Frmd6 (FERM domain-containing protein 6), Mus musculus

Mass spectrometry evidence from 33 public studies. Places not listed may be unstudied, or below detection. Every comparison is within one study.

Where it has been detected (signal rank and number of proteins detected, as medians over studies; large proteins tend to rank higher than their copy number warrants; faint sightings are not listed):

- podocytes  #2900 of 7400 (1 study)
- ML-1 cells  #3000 of 7000 (1 study)
- glomeruli  #3800 of 9700 (1 study)
- nucleus pulposus  #2900 of 4300 (1 study)
- skin fibroblasts  #3400 of 5400 (1 study)
- kidney  #4100 of 6800 (1 study)
- fibroblasts  #4400 of 7900 (1 study)
- paw skin  #4200 of 6900 (2 studies, 4100 to 4200)
- LLC cells  #3800 of 5500 (1 study)
- NIH-3T3 cells  #4200 of 6800 (1 study)
- lung fibroblasts  #4400 of 7100 (1 study)
- dorsal root ganglion  #4900 of 8800 (2 studies, 3000 to 6800)
- CD4+ T cells  #4800 of 7100 (1 study)
- embryonic fibroblasts  #5300 of 8200 (3 studies, 4400 to 5400)
- kidney glomerulus  #5500 of 8800 (1 study)
- hepatoma cells  #5500 of 8600 (1 study)
- MIN6 cells  #5800 of 8300 (1 study)

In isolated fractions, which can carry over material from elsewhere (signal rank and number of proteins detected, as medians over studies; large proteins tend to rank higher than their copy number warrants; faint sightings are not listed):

- lung, extracellular vesicles  #410 of 3600 (1 study)

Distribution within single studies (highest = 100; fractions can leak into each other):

- dorsal root ganglion 100, paw skin 54, sciatic nerve 10
- fractions of 4T1 cells: small extracellular vesicles 100, blebbisomes 73, motile vesicles 55, large extracellular vesicles 39, down to 2800 g pellet 10

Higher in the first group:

- CD3/CD28 stimulation for 48 h vs not stimulated, Foxk1 knockout — CD8+ T cells from wild-type mice — quantified only in KO 48 h (n=4)
- 32 °C vs 37 °C, both in 350 mOsm/l medium — quiescent primary lung fibroblasts from mice, grown to confluence in culture — 1.4× (n=2)
- osmotic stress (sucrose 450 mosm/L, 24 h) vs control medium, both Bpgm knockdown — mouse embryonic fibroblast (MEF) cells — 2.7× (n=5)

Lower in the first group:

- 200 nM halofuginone (5 h) vs untreated, in eIF2α A/A cells — mouse embryonic fibroblasts with non-phosphorylatable eIF2α (S51A, A/A) — 1.3× (n=2)
- 6-AN/Cys@ZIF-8 (24 h) vs untreated — mouse Hepa1-6 hepatoma cells — 2× (n=4)
- Ndufs4 knockout vs non-targeting control — allograft tumors of mouse melanoma cells grown in C57BL/6 mice — 1.4× (n=4)
- imiquimod with vehicle gel vs vehicle gel only — back skin of adult mice — 1.7× (n=6)

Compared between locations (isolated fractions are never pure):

- MoVes vs small EVs — extracellular vesicles from mouse 4T1 breast cancer cells — 1.6× lower (n=3)
- dorsal spinal cord vs dorsal root ganglia — Mus musculus — quantified only in DRG (n=6)

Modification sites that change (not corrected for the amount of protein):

- S450 phosphorylation (Q8C0V9): day 3 vs day 1 after plating, Erk1 R84H — mouse NIH3T3 cell clones stably expressing human Erk1 — 2.2× higher (n=3)
- S511 phosphorylation (Q8C0V9): 72 h of epiblast-like cell induction vs untreated — mouse embryonic stem cells (E14TG2a) differentiated towards epiblast-like cells — quantified only in 0 min (n=4)
- S522 phosphorylation (Q8C0V9): JAK2 V617F vs wild-type JAK2, both untreated — mouse Ba/F3 pro-B cells expressing JAK2 — 2.2× lower (n=4)
- S522 phosphorylation (Q8C0V9): EPO vs untreated, wild-type JAK2 — mouse Ba/F3 pro-B cells expressing JAK2 — 3.7× lower (n=4)
- S522 phosphorylation (Q8C0V9): ruxolitinib and EPO vs EPO alone, wild-type JAK2 — mouse Ba/F3 pro-B cells expressing JAK2 — 4.7× higher (n=4)
- S522 phosphorylation (Q8C0V9): HBSS starvation (1 h) vs fed DMEM, in ULK1-re-expressing cells — ULK1/ULK2 double knockout mouse embryonic fibroblasts — 1.5× higher (n=5)
- S522 phosphorylation (Q8C0V9): 72 h of epiblast-like cell induction vs untreated — mouse embryonic stem cells (E14TG2a) differentiated towards epiblast-like cells — 4.4× lower (n=4)
- S525 phosphorylation (Q8C0V9): JAK2 V617F vs wild-type JAK2, both untreated — mouse Ba/F3 pro-B cells expressing JAK2 — 2.2× lower (n=4)
- S525 phosphorylation (Q8C0V9): EPO vs untreated, wild-type JAK2 — mouse Ba/F3 pro-B cells expressing JAK2 — 3.3× lower (n=4)
- S525 phosphorylation (Q8C0V9): ruxolitinib and EPO vs EPO alone, wild-type JAK2 — mouse Ba/F3 pro-B cells expressing JAK2 — 4.4× higher (n=4)
- S525 phosphorylation (Q8C0V9): 450 mOsm/l medium vs 350 mOsm/l control, both at 37 °C — quiescent primary lung fibroblasts from mice, grown to confluence in culture — 1.6× higher (n=2)
- S525 phosphorylation (Q8C0V9): Fgfr2 lacking exon 18 overexpression vs GFP — mouse NMuMG mammary epithelial cells stably expressing the indicated construct — 1.8× higher (n=4)
- S525 phosphorylation (Q8C0V9): Fgfr2 lacking exon 18 fused to Bicc1 vs full-length Fgfr2 fused to Bicc1 — mouse NMuMG mammary epithelial cells stably expressing the indicated construct — 1.5× higher (n=3)
- S542 phosphorylation (Q8C0V9): HBSS starvation (1 h) vs fed DMEM, in ULK1-re-expressing cells — ULK1/ULK2 double knockout mouse embryonic fibroblasts — 1.9× lower (n=5)
- S542 phosphorylation (Q8C0V9): day 3 vs day 1 after plating, Erk1 R84H — mouse NIH3T3 cell clones stably expressing human Erk1 — 2.3× lower (n=3)
- S542 phosphorylation (Q8C0V9): BVD-523 vs no inhibitor, Erk1 R84S, day 3 — mouse NIH3T3 cell clones stably expressing human Erk1 — 2.8× lower (n=3)
- S544 phosphorylation (Q8C0V9): dexamethasone vs untreated, both insulin-stimulated — mouse 3T3-L1 adipocytes differentiated in culture — 2.7× lower (n=4)
- S544 phosphorylation (Q8C0V9): dexamethasone vs untreated, both unstimulated — mouse 3T3-L1 adipocytes differentiated in culture — 2.7× lower (n=4)
- S544 phosphorylation (Q8C0V9): JAK2 V617F vs wild-type JAK2, both untreated — mouse Ba/F3 pro-B cells expressing JAK2 — 5× lower (n=4)
- S544 phosphorylation (Q8C0V9): HBSS starvation (1 h) vs fed DMEM, in ULK1-re-expressing cells — ULK1/ULK2 double knockout mouse embryonic fibroblasts — 2.1× higher (n=5)
- S544 phosphorylation (Q8C0V9): 450 mOsm/l medium vs 350 mOsm/l control, both at 37 °C — quiescent primary lung fibroblasts from mice, grown to confluence in culture — 1.6× higher (n=2)
- S544 phosphorylation (Q8C0V9): Fgfr2 lacking exon 18 overexpression vs GFP — mouse NMuMG mammary epithelial cells stably expressing the indicated construct — 1.8× higher (n=4)
- Y607 phosphotyrosine (Q8C0V9): Fgfr2 lacking exon 18 vs full-length Fgfr2 — mouse NMuMG mammary epithelial cells stably expressing the indicated construct — 3.5× higher (n=3)